# Rab19, Ras-related protein Rab-43 in Drosophila melanogaster [O18339]

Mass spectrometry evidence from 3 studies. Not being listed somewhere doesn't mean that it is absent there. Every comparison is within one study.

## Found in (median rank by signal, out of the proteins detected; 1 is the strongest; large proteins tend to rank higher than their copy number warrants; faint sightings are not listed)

  larva	#3500 of 5000 (1 study)
  prepupa	#4200 of 6900 (1 study)

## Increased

  POLγ exonuclease-deficient mtDNA mutator vs tamas wild-type control, in whole third instar Drosophila melanogaster larvae: quantified only in mutator (n=4)

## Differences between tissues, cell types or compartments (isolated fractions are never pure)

  jump muscle vs flight muscle, in Drosophila melanogaster: 1.7-fold lower (n=2)